Dynein, axonemal, heavy chain 9 (Dnah9), Rattus norvegicus

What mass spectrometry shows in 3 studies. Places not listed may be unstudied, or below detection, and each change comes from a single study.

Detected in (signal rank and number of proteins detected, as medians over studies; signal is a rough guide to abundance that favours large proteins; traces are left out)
- cultured neuronal cells — rank 2300 of 6300 (1 study)
- neurointermediate lobe of pituitary — rank 3200 of 7000 (1 study)
- cerebellar white matter — rank 2700 of 4900 (1 study)